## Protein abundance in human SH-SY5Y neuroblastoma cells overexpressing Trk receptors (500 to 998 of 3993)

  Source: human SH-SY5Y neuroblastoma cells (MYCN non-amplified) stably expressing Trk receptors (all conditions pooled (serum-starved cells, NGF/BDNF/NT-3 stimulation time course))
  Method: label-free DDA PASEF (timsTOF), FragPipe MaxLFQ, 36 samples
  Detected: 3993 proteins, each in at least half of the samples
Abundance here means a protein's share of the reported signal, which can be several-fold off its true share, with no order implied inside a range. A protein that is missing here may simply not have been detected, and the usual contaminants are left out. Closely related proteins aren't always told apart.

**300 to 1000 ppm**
AARS1 [P49588]; ABRACL [Q9P1F3]; ACAT2 [Q9BWD1]; ACTR2 [P61160]; ADSS2 [P30520]; ALCAM [Q13740]; ALDH18A1 [P54886]; ALDH7A1 [P49419]; ALDOC [P09972]; API5 [Q9BZZ5]; ATP1A1 [P05023]; BANF1 [O75531]; BICD2 [Q8TD16]; CBR1 [P16152]; CBX1 [P83916]; CBX5 [P45973]; CCAR2 [Q8N163]; CDV3 [Q9UKY7]; CHD7 [Q9P2D1]; CHORDC1 [Q9UHD1]; COPB1 [P53618]; COPB2 [P35606]; COX5A [P20674]; COX6B1 [P14854]; CROCC [Q5TZA2]; CSE1L [P55060]; CTNND1 [O60716]; CTSD [P07339]; CYCS [P99999].
DAZAP1 [Q96EP5]; DCTPP1 [Q9H773]; DDAH1 [O94760]; DHX15 [O43143]; DKC1 [O60832]; DNAJA1 [P31689]; DNAJA2 [O60884]; ECHS1 [P30084]; EFTUD2 [Q15029]; EIF1 [P41567]; EIF3G [O75821]; EIF3H [O15372]; EIF4A3 [P38919]; EMD [P50402]; EML4 [Q9HC35]; ENAH [Q8N8S7]; EPRS1 [P07814]; ERO1A [Q96HE7]; ERP44 [Q9BS26]; FH [P07954]; FKBP3 [Q00688]; FLNB [O75369]; GLS [O94925]; HYOU1 [Q9Y4L1]; IMMT [Q16891]; IPO5 [O00410]; IPO7 [O95373]; LARS1 [Q9P2J5]; LEO1 [Q8WVC0].
LMNB2 [Q03252]; LRRC59 [Q96AG4]; MAT2A [P31153]; MCM4 [P33991]; MCM7 [P33993]; NAA10 [P41227]; NDUFS2 [O75306]; NDUFS8 [O00217]; NPEPPS [P55786]; PAPSS1 [O43252]; PFAS [O15067]; PRPF8 [Q6P2Q9]; PSMC4 [P43686]; PSMC5 [P62195]; PSMD7 [P51665]; PSME3 [P61289]; QDPR [P09417]; RAD23B [P54727]; RPA1 [P27694]; RPL27A [P46776]; RPL9 [P32969]; S100A11 [P31949]; SALL2 [Q9Y467]; SCRN1 [Q12765]; SEC23B [Q15437]; SEC61B [P60468]; SF3B5 [Q9BWJ5]; SMC3 [Q9UQE7]; SNRPA [P09012].
SNX3 [O60493]; SPAST [Q9UBP0]; SRSF10 [O75494]; SRSF9 [Q13242]; STRAP [Q9Y3F4]; SUMO1 [P63165]; TMED10 [P49755]; TXLNA [P40222]; TXN [P10599]; TXNDC5 [Q8NBS9]; UBQLN1 [Q9UMX0]; UBQLN2 [Q9UHD9]; UBXN7 [O94888]; UQCRC1 [P31930]; VAMP3 [Q15836]; VAPB [O95292]; ZNF207 [O43670]; ZYX [Q15942].

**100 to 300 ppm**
AASDHPPT [Q9NRN7]; ABCF1 [Q8NE71]; ACAT1 [P24752]; ACBD3 [Q9H3P7]; ACIN1 [Q9UKV3]; ACO2 [Q99798]; ACTR1A [P61163]; ADH5 [P11766]; ADNP [Q9H2P0]; AGPS [O00116]; AIMP1 [Q12904]; AIP [O00170]; ANXA6 [P08133]; APMAP [Q9HDC9]; ARCN1 [P48444]; ARPC2 [O15144]; ARPC3 [O15145]; ARPC5 [O15511]; ASCC3 [Q8N3C0]; ATP5MK [Q96IX5].
ATP5PD [O75947]; ATP5PF [P18859]; ATP6V1E1 [P36543]; ATP6V1G2 [O95670]; ATXN10 [Q9UBB4]; ATXN2L [Q8WWM7]; BAG2 [O95816]; BASP1 [P80723]; BAZ1B [Q9UIG0]; BCCIP [Q9P287]; BID [P55957]; BPNT1 [O95861]; BSG [P35613]; BUB3 [O43684]; CAD [P27708]; CALD1 [Q05682]; CAPN2 [P17655]; CAPNS1 [P04632]; CAPZA2 [P47755]; CAPZB [P47756].
CBS [P35520]; CCDC86 [Q9H6F5]; CDC37 [Q16543]; CDC42 [P60953]; CELF1 [Q92879]; CFDP1 [Q9UEE9]; CFL2 [Q9Y281]; CHCHD3 [Q9NX63]; CHD4 [Q14839]; CHERP [Q8IWX8]; CHGA [P10645]; CKAP4 [Q07065]; CKMT1A [P12532]; CLNS1A [P54105]; CMPK1 [P30085]; CNBP [P62633]; CNN3 [Q15417]; CNPY2 [Q9Y2B0]; CNPY3 [Q9BT09]; COPE [O14579].
COPS7A [Q9UBW8]; COX17 [Q14061]; CPSF6 [Q16630]; CPSF7 [Q8N684]; CRABP2 [P29373]; CRKL [P46109]; CRMP1 [Q14194]; CS [O75390]; CSRP2 [Q16527]; CTNNA1 [P35221]; CTNNB1 [P35222]; CTNNBL1 [Q8WYA6]; CTR9 [Q6PD62]; CTTN [Q14247]; CWC15 [Q9P013]; CYFIP1 [Q7L576]; DDB1 [Q16531]; DDC [P20711]; DDX1 [Q92499]; DDX18 [Q9NVP1].
DDX27 [Q96GQ7]; DDX42 [Q86XP3]; DDX50 [Q9BQ39]; DENR [O43583]; DFFA [O00273]; DHX30 [Q7L2E3]; DIDO1 [Q9BTC0]; DLST [P36957]; DNAJB11 [Q9UBS4]; DOCK7 [Q96N67]; DPH2 [Q9BQC3]; DPYSL4 [O14531]; DPYSL5 [Q9BPU6]; DTD1 [Q8TEA8]; DYNLL1 [P63167]; DYNLT1 [P63172]; EBNA1BP2 [Q99848]; EDC4 [Q6P2E9]; EIF2A [Q9BY44]; EIF2B1 [Q14232].
EIF3B [P55884]; EIF3C [Q99613]; EIF3D [O15371]; EIF3E [P60228]; EIF3K [Q9UBQ5]; EIF3L [Q9Y262]; EIF4G2 [P78344]; EIF4G3 [O43432]; ELAVL3 [Q14576]; ELAVL4 [P26378]; ELOC [Q15369]; EMC2 [Q15006]; ERP29 [P30040]; ESD [P10768]; ETF1 [P62495]; ETFA [P13804]; FARSB [Q9NSD9]; FEN1 [P39748]; FKBP1A [P62942]; G3BP2 [Q9UN86].
G6PD [P11413]; GAP43 [P17677]; GARS1 [P41250]; GATD3B [A0A0B4J2D5]; GCN1 [Q92616]; GDAP1 [Q8TB36]; GDI1 [P31150]; GET3 [O43681]; GLG1 [Q92896]; GLO1 [Q04760]; GLOD4 [Q9HC38]; GLUD1 [P00367]; GMPS [P49915]; GNAI3 [P08754]; GNG8 [Q9UK08]; GON7 [Q9BXV9]; GPANK1 [O95872]; GSPT1 [P15170]; GTF3C1 [Q12789]; HACD3 [Q9P035].
HADH [Q16836]; HADHA [P40939]; HADHB [P55084]; HCFC1 [P51610]; HDGFL2 [Q7Z4V5]; HDLBP [Q00341]; HK1 [P19367]; HMGB3 [O15347]; HMGN1 [P05114]; HNRNPH2 [P55795]; HNRNPUL2 [Q1KMD3]; HSD17B4 [P51659]; HYPK [Q9NX55]; IARS1 [P41252]; IARS2 [Q9NSE4]; IDH1 [O75874]; INA [Q16352]; IPO9 [Q96P70]; IQGAP1 [P46940]; ISOC1 [Q96CN7].
KDM1A [O60341]; KIAA1671 [Q9BY89]; KIF21A [Q7Z4S6]; KIF5B [P33176]; KLC1 [Q07866]; KPNA4 [O00629]; KTN1 [Q86UP2]; LAP3 [P28838]; LIN7C [Q9NUP9]; LIX1L [Q8IVB5]; LONP1 [P36776]; LTA4H [P09960]; LUC7L3 [O95232]; LYPLA2 [O95372]; MAGOH [P61326]; MANF [P55145]; MAP4 [P27816]; MCM5 [P33992]; ME2 [P23368]; MESD [Q14696].
Mgu [P10746]; MPST [P25325]; MRPL12 [P52815]; MRPL50 [Q8N5N7]; MRTO4 [Q9UKD2]; MSI1 [O43347]; MSI2 [Q96DH6]; MTCH2 [Q9Y6C9]; MXRA7 [P84157]; MYEF2 [Q9P2K5]; MYG1 [Q9HB07]; MYO1B [O43795]; NAA15 [Q9BXJ9]; NARS1 [O43776]; NDUFA8 [P51970]; NDUFB10 [O96000]; NHERF1 [O14745]; NHERF2 [Q15599]; NIP7 [Q9Y221]; NIPSNAP2 [O75323].
NNT [Q13423]; NOC4L [Q9BVI4]; NOP56 [O00567]; NOP58 [Q9Y2X3]; NPLOC4 [Q8TAT6]; NPM3 [O75607]; NSFL1C [Q9UNZ2]; NUDT5 [Q9UKK9]; NUP155 [O75694]; NUP214 [P35658]; NUP43 [Q8NFH3]; OAT [P04181]; OLA1 [Q9NTK5]; OXSR1 [O95747]; PABPC4 [Q13310]; PABPN1 [Q86U42]; PAFAH1B1 [P43034]; PAFAH1B2 [P68402]; PCBP1 [Q15365]; PCMT1 [P22061].
PCNA [P12004]; PDAP1 [Q13442]; PDCD6 [O75340]; PDCD6IP [Q8WUM4]; PDHA1 [P08559]; PDHB [P11177]; PDLIM5 [Q96HC4]; PEA15 [Q15121]; PFKM [P08237]; PFKP [Q01813]; PGD [P52209]; PHF5A [Q7RTV0]; PHPT1 [Q9NRX4]; PIN1 [Q13526]; PIP4K2C [Q8TBX8]; PITPNB [P48739]; PNN [Q9H307]; POFUT1 [Q9H488]; POLE3 [Q9NRF9]; PPID [Q08752].
PPIL1 [Q9Y3C6]; PPM1A [P35813]; PPP1CB [P62140]; PPP1CC [P36873]; PPP2R2A [P63151]; PPP2R5E [Q16537]; PRDX4 [Q13162]; PREP [P48147]; PRMT5 [O14744]; PRPF4 [O43172]; PRPS1 [P60891]; PSIP1 [O75475]; PSMA1 [P25786]; PSMA2 [P25787]; PSMA3 [P25788]; PSMB3 [P49720]; PSMC1 [P62191]; PSMC3 [P17980]; PSMD11 [O00231]; PSMD12 [O00232].
PSMD13 [Q9UNM6]; PSMD3 [O43242]; PSMD4 [P55036]; PSME2 [Q9UL46]; PUF60 [Q9UHX1]; PYGB [P11216]; PYM1 [Q9BRP8]; QARS1 [P47897]; RAB10 [P61026]; RAB1B [Q9H0U4]; RAB21 [Q9UL25]; RAB2B [Q8WUD1]; RAB6A [P20340]; RAD23A [P54725]; RAD50 [Q92878]; RANBP2 [P49792]; RARS1 [P54136]; RBM12 [Q9NTZ6]; RBM14 [Q96PK6]; RBM25 [P49756].
RBM4B [Q9BQ04]; RCC1 [P18754]; RCN1 [Q15293]; RNF2 [Q99496]; RO60 [P10155]; RPL14 [P50914]; RPL19 [P84098]; RPL22 [P35268]; RPL24 [P83731]; RPL35 [P42766]; RPN2 [P04844]; RPRD1B [Q9NQG5]; RPS23 [P62266]; RPS24 [P62847]; RPS25 [P62851]; RPS3 [P23396]; RSL1D1 [O76021]; RTCB [Q9Y3I0]; RTRAF [Q9Y224]; RUFY1 [Q96T51].
SAE1 [Q9UBE0]; SAP18 [O00422]; SAR1A [Q9NR31]; SARNP [P82979]; SCAMP1 [O15126]; SCO1 [O75880]; SCP2 [P22307]; SDF2 [Q99470]; SEC22B [O75396]; SEC23A [Q15436]; SEC24B [O95487]; SEPHS1 [P49903]; SEPTIN6 [Q14141]; SEPTIN9 [Q9UHD8]; SF3A2 [Q15428]; SGTA [O43765]; SH3BGRL [O75368]; SKP1 [P63208]; SLC25A1 [P53007]; SLC25A13 [Q9UJS0].
SLC25A3 [Q00325]; SLC25A4 [P12235]; SLC25A5 [P05141]; SLTM [Q9NWH9]; SMAP [O00193]; SMARCA4 [P51532]; SMARCC1 [Q92922]; SMARCC2 [Q8TAQ2]; SMARCE1 [Q969G3]; SMC2 [O95347]; SMU1 [Q2TAY7]; SNIP1 [Q8TAD8]; SNRPB2 [P08579]; SNRPC [P09234]; SNRPD3 [P62318]; SRI [P30626]; SRRM2 [Q9UQ35]; SRRT [Q9BXP5]; SRSF6 [Q13247]; SSRP1 [Q08945].
STT3B [Q8TCJ2]; TAGLN3 [Q9UI15]; TARS1 [P26639]; TCERG1 [O14776]; TCOF1 [Q13428]; TES [Q9UGI8]; TFAM [Q00059]; TICAM2 [Q86XR7]; TIMM8A [O60220]; TNPO1 [Q92973]; TOMM70 [O94826]; TOP1 [P11387]; TOP2B [Q02880]; TP53BP1 [Q12888]; TPD52 [P55327]; TPPP3 [Q9BW30]; TPR [P12270]; TRA2A [Q13595]; TRAP1 [Q12931]; TRMT10C [Q7L0Y3].
TRRAP [Q9Y4A5]; TSN [Q15631]; TTC1 [Q99614]; TUBA8 [Q9NY65]; TUBB4B [P68371]; TWF2 [Q6IBS0]; TXN2 [Q99757]; TXNDC12 [O95881]; TXNL1 [O43396]; U2AF2 [P26368]; U2SURP [O15042]; UBA2 [Q9UBT2]; UBAP2L [Q14157]; UBE2L3 [P68036]; UBE2O [Q9C0C9]; UGGT1 [Q9NYU2]; UQCRB [P14927]; UQCRC2 [P22695]; USO1 [O60763]; USP14 [P54578].
USP9X [Q93008]; VARS1 [P26640]; VAT1 [Q99536]; VPS35 [Q96QK1]; VPS50 [Q96JG6]; XPO1 [O14980]; XRN2 [Q9H0D6]; YLPM1 [P49750]; YTHDF2 [Q9Y5A9]; YTHDF3 [Q7Z739]; ZC3H11A [O75152]; ZFR [Q96KR1]; ZNF428 [Q96B54]; ZNRD2 [O60232].